PP_4054 – DUF2934 domain-containing protein, Pseudomonas putida

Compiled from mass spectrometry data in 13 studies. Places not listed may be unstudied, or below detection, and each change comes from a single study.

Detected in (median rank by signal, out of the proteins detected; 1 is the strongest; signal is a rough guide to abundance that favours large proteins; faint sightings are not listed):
cultured cells [#720 of 2000 (13 studies, middle half 330 to 900)]

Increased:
Pseudomonas putida KT2440 wild-type strain cultures; acetate vs glucose as carbon source: 2.7-fold (n=3)
Pseudomonas putida KT2440 engineered strain 2595; 24 h vs 8 h in deepwell plates: 1.6-fold (n=3)
Pseudomonas putida KT2440 engineered strain 2595; 48 h vs 8 h in deepwell plates: 1.5-fold (n=3)

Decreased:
engineered Pseudomonas putida KT2440 strain grown in M9 minimal medium; L-malate added to D-alanine vs D-alanine alone: 2.9-fold (n=3)
Pseudomonas putida KT2440 strain HGL0496 cultured in M9 glucose medium; isoprenol vs no isoprenol: 3.2-fold (n=3)
Pseudomonas putida KT2440 strain HGL0500 cultured in M9 glucose medium; isoprenol vs no isoprenol: 2.5-fold (n=3)
genome-reduced Pseudomonas putida KT2440 SEM1.4 cells grown on acetate minimal medium; acetate-evolved clone vs parental strain, both grown in 100 mM acetate: 18-fold (n=4)
genome-reduced Pseudomonas putida KT2440 SEM1.4 cells grown on acetate minimal medium; gacA E197K and fabB L77P double mutant vs parental strain, both grown in 100 mM acetate: 21-fold (n=4)